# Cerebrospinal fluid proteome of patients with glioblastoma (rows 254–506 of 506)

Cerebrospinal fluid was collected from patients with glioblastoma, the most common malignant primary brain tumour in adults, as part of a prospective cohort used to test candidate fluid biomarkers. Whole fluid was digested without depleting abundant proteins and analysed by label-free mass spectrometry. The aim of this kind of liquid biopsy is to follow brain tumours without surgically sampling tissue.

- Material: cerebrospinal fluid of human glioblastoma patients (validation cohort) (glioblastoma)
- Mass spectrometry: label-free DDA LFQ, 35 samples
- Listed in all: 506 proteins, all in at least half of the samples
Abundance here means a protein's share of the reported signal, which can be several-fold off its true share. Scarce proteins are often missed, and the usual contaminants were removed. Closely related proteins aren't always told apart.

254. LRRC4B Leucine-rich repeat-containing protein 4B [Q9NT99]	90 ppm, found in 31 of 35
255. TPP1 Tripeptidyl-peptidase 1 [O14773]	88 ppm, found in 34 of 35
256. AGRN Agrin [O00468]	88 ppm
257. PRCP Lysosomal Pro-X carboxypeptidase [P42785]	86 ppm, found in 33 of 35
258. CSF1R Macrophage colony-stimulating factor 1 receptor [P07333]	85 ppm
259. GPR37L1 G-protein coupled receptor 37-like 1 [O60883]	84 ppm, found in 31 of 35
260. SELENOP Selenoprotein P [P49908]	84 ppm, found in 34 of 35
261. OPCML Opioid-binding protein/cell adhesion molecule [Q14982]	84 ppm, found in 32 of 35
262. VCAN Versican core protein [P13611]	83 ppm, found in 34 of 35
263. LTBP4 Latent-transforming growth factor beta-binding protein 4 [Q8N2S1]	83 ppm, found in 30 of 35
264. QSOX1 Sulfhydryl oxidase 1 [O00391]	82 ppm
265. CCN3 CCN family member 3 [P48745]	82 ppm, found in 31 of 35
266. ENO1 Alpha-enolase [P06733]	81 ppm, found in 31 of 35
267. ITIH5 Inter-alpha-trypsin inhibitor heavy chain H5 [Q86UX2]	81 ppm, found in 31 of 35
268. TCN2 Transcobalamin-2 [P20062]	81 ppm
269. F10 Coagulation factor X [P00742]	81 ppm, found in 33 of 35
270. VCAM1 Vascular cell adhesion protein 1 [P19320]	80 ppm, found in 30 of 35
271. TPI1 Triosephosphate isomerase [P60174]	75 ppm, found in 32 of 35
272. IGFBP4 Insulin-like growth factor-binding protein 4 [P22692]	75 ppm, found in 34 of 35
273. NID1 Nidogen-1 [P14543]	75 ppm, found in 34 of 35
274. GAPDH Glyceraldehyde-3-phosphate dehydrogenase [P04406]	74 ppm, found in 32 of 35
275. LRP1 Prolow-density lipoprotein receptor-related protein 1 [Q07954]	72 ppm, found in 33 of 35
276. CTBS Di-N-acetylchitobiase [Q01459]	72 ppm, found in 34 of 35
277. SUSD5 Sushi domain-containing protein 5 [O60279]	71 ppm, found in 32 of 35
278. TNXB Tenascin-X [P22105]	70 ppm, found in 33 of 35
279. CTSB Cathepsin B [P07858]	69 ppm
280. SEZ6L Seizure 6-like protein [Q9BYH1]	69 ppm, found in 31 of 35
281. MEGF10 Multiple epidermal growth factor-like domains protein 10 [Q96KG7]	68 ppm
282. ADAM22 Disintegrin and metalloproteinase domain-containing protein 22 [Q9P0K1]	68 ppm, found in 29 of 35
283. FUCA2 Plasma alpha-L-fucosidase [Q9BTY2]	68 ppm, found in 32 of 35
284. SDF4 45 kDa calcium-binding protein [Q9BRK5]	68 ppm, found in 31 of 35
285. QPCT Glutaminyl-peptide cyclotransferase [Q16769]	65 ppm, found in 29 of 35
286. IGFBP5 Insulin-like growth factor-binding protein 5 [P24593]	62 ppm, found in 34 of 35
287. CPN2 Carboxypeptidase N subunit 2 [P22792]	62 ppm, found in 33 of 35
288. PTPRG Receptor-type tyrosine-protein phosphatase gamma [P23470]	61 ppm, found in 33 of 35
289. CTSL Procathepsin L [P07711]	61 ppm, found in 29 of 35
290. LYVE1 Lymphatic vessel endothelial hyaluronic acid receptor 1 [Q9Y5Y7]	60 ppm, found in 29 of 35
291. PTPRD Receptor-type tyrosine-protein phosphatase delta [P23468]	59 ppm, found in 32 of 35
292. PTN Pleiotrophin [P21246]	59 ppm, found in 32 of 35
293. IGHV5-51 Immunoglobulin heavy variable 5-51 [A0A0C4DH38]	59 ppm, found in 31 of 35
294. ITIH3 Inter-alpha-trypsin inhibitor heavy chain H3 [Q06033]	58 ppm, found in 28 of 35
295. PRELP Prolargin [P51888]	57 ppm, found in 31 of 35
296. CFHR1 Complement factor H-related protein 1 [Q03591]	57 ppm, found in 33 of 35
297. SPOCK2 Testican-2 [Q92563]	56 ppm, found in 30 of 35
298. CNTFR Ciliary neurotrophic factor receptor subunit alpha [P26992]	56 ppm, found in 29 of 35
299. VASN Vasorin [Q6EMK4]	56 ppm
300. CPQ Carboxypeptidase Q [Q9Y646]	55 ppm, found in 31 of 35
301. IGLV3-16 Immunoglobulin lambda variable 3-16 [A0A075B6K0]	55 ppm, found in 25 of 35
302. AXL Tyrosine-protein kinase receptor UFO [P30530]	55 ppm, found in 33 of 35
303. EFEMP2 EGF-containing fibulin-like extracellular matrix protein 2 [O95967]	55 ppm, found in 31 of 35
304. FETUB Fetuin-B [Q9UGM5]	55 ppm, found in 31 of 35
305. CTSH Pro-cathepsin H [P09668]	55 ppm, found in 32 of 35
306. F9 Coagulation factor IX [P00740]	54 ppm, found in 33 of 35
307. COL3A1 Collagen alpha-1(III) chain [P02461]	54 ppm, found in 29 of 35
308. PTPRS Receptor-type tyrosine-protein phosphatase S [Q13332]	54 ppm, found in 33 of 35
309. GNPTG N-acetylglucosamine-1-phosphotransferase subunit gamma [Q9UJJ9]	54 ppm, found in 33 of 35
310. FGFR1 Fibroblast growth factor receptor 1 [P11362]	53 ppm, found in 29 of 35
311. APCS Serum amyloid P-component [P02743]	53 ppm, found in 31 of 35
312. GGH Gamma-glutamyl hydrolase [Q92820]	53 ppm, found in 31 of 35
313. POMGNT1 Protein O-linked-mannose beta-1,2-N-acetylglucosaminyltransferase 1 [Q8WZA1]	52 ppm, found in 31 of 35
314. HSPA5 Endoplasmic reticulum chaperone BiP [P11021]	52 ppm, found in 33 of 35
315. FBLN2 Fibulin-2 [P98095]	51 ppm, found in 30 of 35
316. MDH1 Malate dehydrogenase, cytoplasmic [P40925]	50 ppm, found in 25 of 35
317. IGKV1-6 Immunoglobulin kappa variable 1-6 [A0A0C4DH72]	49 ppm, found in 30 of 35
318. VSIG4 V-set and immunoglobulin domain-containing protein 4 [Q9Y279]	49 ppm, found in 33 of 35
319. CD55 Complement decay-accelerating factor [P08174]	49 ppm, found in 30 of 35
320. PLXNB2 Plexin-B2 [O15031]	49 ppm, found in 31 of 35
321. SPON1 Spondin-1 [Q9HCB6]	49 ppm, found in 31 of 35
322. C1RL Complement C1r subcomponent-like protein [Q9NZP8]	48 ppm, found in 33 of 35
323. SEMA3F Semaphorin-3F [Q13275]	47 ppm, found in 22 of 35
324. CTSZ Cathepsin Z [Q9UBR2]	47 ppm, found in 29 of 35
325. ART3 Ecto-ADP-ribosyltransferase 3 [Q13508]	47 ppm, found in 32 of 35
326. COLEC12 Collectin-12 [Q5KU26]	47 ppm, found in 28 of 35
327. PRKCSH Glucosidase 2 subunit beta [P14314]	46 ppm, found in 27 of 35
328. HSP90B1 Endoplasmin [P14625]	46 ppm, found in 31 of 35
329. BPNT2 Golgi-resident adenosine 3',5'-bisphosphate 3'-phosphatase [Q9NX62]	46 ppm, found in 33 of 35
330. PPIB Peptidyl-prolyl cis-trans isomerase B [P23284]	45 ppm, found in 26 of 35
331. SOD2 Superoxide dismutase [Mn], mitochondrial [P04179]	44 ppm, found in 30 of 35
332. MRC1 Macrophage mannose receptor 1 [P22897]	44 ppm, found in 28 of 35
333. YWHAE 14-3-3 protein epsilon [P62258]	44 ppm, found in 32 of 35
334. GSTP1 Glutathione S-transferase P [P09211]	43 ppm, found in 33 of 35
335. FAT2 Protocadherin Fat 2 [Q9NYQ8]	43 ppm, found in 25 of 35
336. LGALS1 Galectin-1 [P09382]	42 ppm, found in 32 of 35
337. CGREF1 Cell growth regulator with EF hand domain protein 1 [Q99674]	42 ppm, found in 32 of 35
338. PRG4 Proteoglycan 4 [Q92954]	42 ppm, found in 30 of 35
339. LDHA L-lactate dehydrogenase A chain [P00338]	41 ppm, found in 32 of 35
340. HGFAC Hepatocyte growth factor activator serine protease [Q04756]	41 ppm, found in 34 of 35
341. HPR Haptoglobin-related protein [P00739]	41 ppm, found in 29 of 35
342. TGOLN2 Trans-Golgi network integral membrane protein 2 [O43493]	41 ppm
343. IGFBP3 Insulin-like growth factor-binding protein 3 [P17936]	40 ppm, found in 33 of 35
344. CPVL Probable serine carboxypeptidase CPVL [Q9H3G5]	40 ppm, found in 28 of 35
345. ICOSLG ICOS ligand [O75144]	40 ppm, found in 30 of 35
346. TNFRSF21 Tumor necrosis factor receptor superfamily member 21 [O75509]	39 ppm, found in 31 of 35
347. SELENBP1 Methanethiol oxidase [Q13228]	39 ppm, found in 33 of 35
348. TXN Thioredoxin [P10599]	39 ppm, found in 29 of 35
349. TAGLN Transgelin [Q01995]	39 ppm, found in 29 of 35
350. FRZB Secreted frizzled-related protein 3 [Q92765]	39 ppm, found in 29 of 35
351. HEXB Beta-hexosaminidase subunit beta [P07686]	38 ppm, found in 30 of 35
352. CADM2 Cell adhesion molecule 2 [Q8N3J6]	38 ppm, found in 29 of 35
353. GLDN Gliomedin [Q6ZMI3]	38 ppm, found in 30 of 35
354. APOC2 Apolipoprotein C-II [P02655]	38 ppm, found in 20 of 35
355. NRN1 Neuritin [Q9NPD7]	38 ppm, found in 28 of 35
356. PRDX2 Peroxiredoxin-2 [P32119]	37 ppm, found in 23 of 35
357. CD5L CD5 antigen-like [O43866]	36 ppm, found in 25 of 35
358. SELL L-selectin [P14151]	36 ppm, found in 28 of 35
359. L1CAM Neural cell adhesion molecule L1 [P32004]	36 ppm, found in 27 of 35
360. HYOU1 Hypoxia up-regulated protein 1 [Q9Y4L1]	36 ppm, found in 31 of 35
361. SIAE Sialate O-acetylesterase [Q9HAT2]	36 ppm, found in 26 of 35
362. TMEM132A Transmembrane protein 132A [Q24JP5]	35 ppm, found in 31 of 35
363. MASP1 Mannan-binding lectin serine protease 1 [P48740]	35 ppm, found in 29 of 35
364. FMOD Fibromodulin [Q06828]	35 ppm, found in 28 of 35
365. PTPRN Receptor-type tyrosine-protein phosphatase-like N [Q16849]	35 ppm, found in 30 of 35
366. CUTA Protein CutA [O60888]	34 ppm, found in 25 of 35
367. PGK1 Phosphoglycerate kinase 1 [P00558]	34 ppm, found in 28 of 35
368. PAPLN Papilin [O95428]	34 ppm, found in 30 of 35
369. CNTNAP4 Contactin-associated protein-like 4 [Q9C0A0]	33 ppm, found in 28 of 35
370. IDS Iduronate 2-sulfatase [P22304]	33 ppm, found in 29 of 35
371. LBP Lipopolysaccharide-binding protein [P18428]	33 ppm, found in 32 of 35
372. FGFR2 Fibroblast growth factor receptor 2 [P21802]	33 ppm, found in 21 of 35
373. LTBP1 Latent-transforming growth factor beta-binding protein 1 [Q14766]	33 ppm, found in 34 of 35
374. NTRK2 BDNF/NT-3 growth factors receptor [Q16620]	33 ppm, found in 25 of 35
375. PRAP1 Proline-rich acidic protein 1 [Q96NZ9]	33 ppm, found in 32 of 35
376. GDA Guanine deaminase [Q9Y2T3]	32 ppm, found in 26 of 35
377. SHBG Sex hormone-binding globulin [P04278]	32 ppm, found in 25 of 35
378. CYCS Cytochrome c [P99999]	31 ppm, found in 24 of 35
379. PPIA Peptidyl-prolyl cis-trans isomerase A [P62937]	31 ppm, found in 18 of 35
380. ANG Angiogenin [P03950]	31 ppm, found in 28 of 35
381. CHRDL1 Chordin-like protein 1 [Q9BU40]	31 ppm, found in 26 of 35
382. F13B Coagulation factor XIII B chain [P05160]	30 ppm, found in 31 of 35
383. CSF1 Macrophage colony-stimulating factor 1 [P09603]	30 ppm, found in 32 of 35
384. SLITRK1 SLIT and NTRK-like protein 1 [Q96PX8]	30 ppm, found in 19 of 35
385. HTRA1 Serine protease HTRA1 [Q92743]	30 ppm
386. TREM2 Triggering receptor expressed on myeloid cells 2 [Q9NZC2]	29 ppm, found in 25 of 35
387. PARK7 Parkinson disease protein 7 [Q99497]	29 ppm, found in 28 of 35
388. GPC1 Glypican-1 [P35052]	29 ppm, found in 24 of 35
389. DSC2 Desmocollin-2 [Q02487]	29 ppm, found in 27 of 35
390. CLEC11A C-type lectin domain family 11 member A [Q9Y240]	28 ppm, found in 28 of 35
391. IGKV2-28/IGKV2D-28 Immunoglobulin kappa variable 2-28 [A0A075B6P5]	28 ppm, found in 29 of 35
392. ADAMTS1 A disintegrin and metalloproteinase with thrombospondin motifs 1 [Q9UHI8]	28 ppm, found in 29 of 35
393. VSTM2B V-set and transmembrane domain-containing protein 2B [A6NLU5]	28 ppm, found in 32 of 35
394. CFHR2 Complement factor H-related protein 2 [P36980]	28 ppm, found in 26 of 35
395. THBS4 Thrombospondin-4 [P35443]	28 ppm, found in 29 of 35
396. MMRN2 Multimerin-2 [Q9H8L6]	28 ppm, found in 29 of 35
397. PGAM1/PGAM2 Phosphoglycerate mutase 1 [P18669]	28 ppm, found in 30 of 35
398. RGMA Repulsive guidance molecule A [Q96B86]	28 ppm, found in 29 of 35
399. LAMA2 Laminin subunit alpha-2 [P24043]	28 ppm, found in 29 of 35
400. FSTL4 Follistatin-related protein 4 [Q6MZW2]	27 ppm, found in 22 of 35
401. RGMB Repulsive guidance molecule B [Q6NW40]	27 ppm, found in 23 of 35
402. YWHAZ 14-3-3 protein zeta/delta [P63104]	27 ppm, found in 23 of 35
403. LTBP2 Latent-transforming growth factor beta-binding protein 2 [Q14767]	26 ppm, found in 32 of 35
404. DCN Decorin [P07585]	26 ppm, found in 23 of 35
405. PROC Vitamin K-dependent protein C [P04070]	26 ppm, found in 30 of 35
406. FCGR3A Low affinity immunoglobulin gamma Fc region receptor III-A [P08637]	26 ppm, found in 25 of 35
407. BASP1 Brain acid soluble protein 1 [P80723]	26 ppm, found in 31 of 35
408. QDPR Dihydropteridine reductase [P09417]	26 ppm, found in 27 of 35
409. GRIA4 Glutamate receptor 4 [P48058]	26 ppm, found in 26 of 35
410. CELSR2 Cadherin EGF LAG seven-pass G-type receptor 2 [Q9HCU4]	26 ppm, found in 23 of 35
411. RTN4R Reticulon-4 receptor [Q9BZR6]	25 ppm, found in 24 of 35
412. PFN1 Profilin-1 [P07737]	25 ppm, found in 23 of 35
413. MGAT1 Alpha-1,3-mannosyl-glycoprotein 2-beta-N-acetylglucosaminyltransferase [P26572]	25 ppm, found in 26 of 35
414. ENO2 Gamma-enolase [P09104]	24 ppm, found in 20 of 35
415. FOLR2 Folate receptor beta [P14207]	24 ppm, found in 28 of 35
416. CDH4 Cadherin-4 [P55283]	24 ppm, found in 27 of 35
417. SORL1 Sortilin-related receptor [Q92673]	24 ppm, found in 24 of 35
418. CBLN1 Cerebellin-1 [P23435]	23 ppm, found in 25 of 35
419. NECTIN1 Nectin-1 [Q15223]	23 ppm, found in 18 of 35
420. GAS6 Growth arrest-specific protein 6 [Q14393]	23 ppm, found in 27 of 35
421. PLD3 5'-3' exonuclease PLD3 [Q8IV08]	23 ppm, found in 31 of 35
422. AEBP1 Adipocyte enhancer-binding protein 1 [Q8IUX7]	23 ppm, found in 26 of 35
423. SEMA4B Semaphorin-4B [Q9NPR2]	23 ppm, found in 25 of 35
424. GALNT2 Polypeptide N-acetylgalactosaminyltransferase 2 [Q10471]	23 ppm, found in 32 of 35
425. B3GNT2 N-acetyllactosaminide beta-1,3-N-acetylglucosaminyltransferase 2 [Q9NY97]	22 ppm, found in 25 of 35
426. CDH5 Cadherin-5 [P33151]	21 ppm, found in 31 of 35
427. IGKV1-16 Immunoglobulin kappa variable 1-16 [P04430]	21 ppm, found in 24 of 35
428. PTPRN2 Receptor-type tyrosine-protein phosphatase N2 [Q92932]	21 ppm, found in 20 of 35
429. ADGRL1 Adhesion G protein-coupled receptor L1 [O94910]	20 ppm, found in 22 of 35
430. ADGRB2 Adhesion G protein-coupled receptor B2 [O60241]	20 ppm, found in 25 of 35
431. VIM Vimentin [P08670]	20 ppm, found in 20 of 35
432. ROBO1 Roundabout homolog 1 [Q9Y6N7]	20 ppm, found in 22 of 35
433. PDGFB Platelet-derived growth factor subunit B [P01127]	19 ppm, found in 22 of 35
434. SERPINA10 Protein Z-dependent protease inhibitor [Q9UK55]	19 ppm, found in 26 of 35
435. CLSTN3 Calsyntenin-3 [Q9BQT9]	19 ppm, found in 28 of 35
436. CANT1 Soluble calcium-activated nucleotidase 1 [Q8WVQ1]	19 ppm, found in 22 of 35
437. PCMT1 Protein-L-isoaspartate(D-aspartate) O-methyltransferase [P22061]	19 ppm, found in 26 of 35
438. TGFBR3 Transforming growth factor beta receptor type 3 [Q03167]	19 ppm, found in 20 of 35
439. CPN1 Carboxypeptidase N catalytic chain [P15169]	18 ppm, found in 27 of 35
440. ADA2 Adenosine deaminase 2 [Q9NZK5]	18 ppm, found in 25 of 35
441. MARCKS Myristoylated alanine-rich C-kinase substrate [P29966]	18 ppm, found in 31 of 35
442. SEMA3G Semaphorin-3G [Q9NS98]	18 ppm, found in 24 of 35
443. FBN1 Fibrillin-1 [P35555]	18 ppm, found in 25 of 35
444. GAP43 Neuromodulin [P17677]	17 ppm, found in 30 of 35
445. TWSG1 Twisted gastrulation protein homolog 1 [Q9GZX9]	17 ppm, found in 27 of 35
446. LAMB1 Laminin subunit beta-1 [P07942]	17 ppm, found in 26 of 35
447. C1QTNF5 Complement C1q tumor necrosis factor-related protein 5 [Q9BXJ0]	17 ppm, found in 23 of 35
448. EXTL2 Exostosin-like 2 [Q9UBQ6]	17 ppm, found in 21 of 35
449. SGCE Epsilon-sarcoglycan [O43556]	16 ppm, found in 23 of 35
450. HSPA8 Heat shock cognate 71 kDa protein [P11142]	16 ppm, found in 22 of 35
451. CTSC Dipeptidyl peptidase 1 [P53634]	15 ppm, found in 20 of 35
452. TYRO3 Tyrosine-protein kinase receptor TYRO3 [Q06418]	15 ppm, found in 23 of 35
453. OLFML3 Olfactomedin-like protein 3 [Q9NRN5]	15 ppm, found in 21 of 35
454. PRDX1 Peroxiredoxin-1 [Q06830]	15 ppm, found in 24 of 35
455. PCDH1 Protocadherin-1 [Q08174]	15 ppm, found in 21 of 35
456. OAF Out at first protein homolog [Q86UD1]	15 ppm, found in 18 of 35
457. APOF Apolipoprotein F [Q13790]	15 ppm, found in 24 of 35
458. GPI Glucose-6-phosphate isomerase [P06744]	14 ppm, found in 21 of 35
459. LAMC1 Laminin subunit gamma-1 [P11047]	14 ppm, found in 24 of 35
460. NRP1 Neuropilin-1 [O14786]	14 ppm, found in 19 of 35
461. ADGRL3 Adhesion G protein-coupled receptor L3 [Q9HAR2]	14 ppm, found in 23 of 35
462. FTH1 Ferritin heavy chain [P02794]	14 ppm, found in 26 of 35
463. MEGF9 Multiple epidermal growth factor-like domains protein 9 [Q9H1U4]	14 ppm, found in 23 of 35
464. LCP1 Plastin-2 [P13796]	14 ppm, found in 21 of 35
465. GANAB Neutral alpha-glucosidase AB [Q14697]	14 ppm, found in 27 of 35
466. NDRG2 Protein NDRG2 [Q9UN36]	13 ppm, found in 22 of 35
467. MANBA Beta-mannosidase [O00462]	13 ppm, found in 20 of 35
468. FUCA1 Tissue alpha-L-fucosidase [P04066]	13 ppm, found in 24 of 35
469. RTN4RL2 Reticulon-4 receptor-like 2 [Q86UN3]	13 ppm, found in 19 of 35
470. TNR Tenascin-R [Q92752]	13 ppm, found in 23 of 35
471. CNTNAP2 Contactin-associated protein-like 2 [Q9UHC6]	13 ppm, found in 18 of 35
472. DDR1 Epithelial discoidin domain-containing receptor 1 [Q08345]	12 ppm, found in 27 of 35
473. CDH6 Cadherin-6 [P55285]	12 ppm, found in 20 of 35
474. ASAH1 Acid ceramidase [Q13510]	12 ppm, found in 19 of 35
475. SNED1 Sushi, nidogen and EGF-like domain-containing protein 1 [Q8TER0]	11 ppm, found in 18 of 35
476. B4GALT1 Beta-1,4-galactosyltransferase 1 [P15291]	11 ppm, found in 21 of 35
477. SPOCK3 Testican-3 [Q9BQ16]	11 ppm, found in 18 of 35
478. GFRA2 GDNF family receptor alpha-2 [O00451]	11 ppm, found in 18 of 35
479. RNASE6 Ribonuclease K6 [Q93091]	11 ppm, found in 19 of 35
480. PCDHAC2 Protocadherin alpha-C2 [Q9Y5I4]	11 ppm, found in 19 of 35
481. DDAH1 N(G),N(G)-dimethylarginine dimethylaminohydrolase 1 [O94760]	11 ppm, found in 19 of 35
482. MFGE8 Lactadherin [Q08431]	10 ppm, found in 20 of 35
483. OLFM1 Noelin [Q99784]	9.7 ppm, found in 21 of 35
484. AQP4 Aquaporin-4 [P55087]	9.6 ppm, found in 18 of 35
485. SMOC1 SPARC-related modular calcium-binding protein 1 [Q9H4F8]	9.5 ppm, found in 23 of 35
486. CCN2 CCN family member 2 [P29279]	9.2 ppm, found in 21 of 35
487. GOLIM4 Golgi integral membrane protein 4 [O00461]	8.8 ppm, found in 20 of 35
488. KIT Mast/stem cell growth factor receptor Kit [P10721]	8.8 ppm, found in 18 of 35
489. TTN Titin [Q8WZ42]	8.6 ppm, found in 18 of 35
490. GPLD1 Phosphatidylinositol-glycan-specific phospholipase D [P80108]	8.5 ppm, found in 20 of 35
491. MYDGF Myeloid-derived growth factor [Q969H8]	8.3 ppm, found in 20 of 35
492. NENF Neudesin [Q9UMX5]	8.3 ppm, found in 18 of 35
493. CXCL16 C-X-C motif chemokine 16 [Q9H2A7]	8.1 ppm, found in 21 of 35
494. MRC2 C-type mannose receptor 2 [Q9UBG0]	8.1 ppm, found in 22 of 35
495. NRP2 Neuropilin-2 [O60462]	7.8 ppm, found in 20 of 35
496. PODXL2 Podocalyxin-like protein 2 [Q9NZ53]	7.7 ppm, found in 19 of 35
497. CACHD1 VWFA and cache domain-containing protein 1 [Q5VU97]	7.6 ppm, found in 22 of 35
498. GDI1 Rab GDP dissociation inhibitor alpha [P31150]	6.6 ppm, found in 18 of 35
499. IL1RAP Interleukin-1 receptor accessory protein [Q9NPH3]	6.5 ppm, found in 19 of 35
500. SPRING1 SREBP regulating gene protein [Q9H741]	6.1 ppm, found in 26 of 35
501. NTNG1 Netrin-G1 [Q9Y2I2]	6 ppm, found in 18 of 35
502. THBS1 Thrombospondin-1 [P07996]	5.1 ppm, found in 19 of 35
503. VWF von Willebrand factor [P04275]	4.7 ppm, found in 22 of 35
504. SORCS1 VPS10 domain-containing receptor SorCS1 [Q8WY21]	4.3 ppm, found in 21 of 35
505. CDH18 Cadherin-18 [Q13634]	4.3 ppm, found in 30 of 35
506. XXYLT1 Xyloside xylosyltransferase 1 [Q8NBI6]	3.7 ppm, found in 20 of 35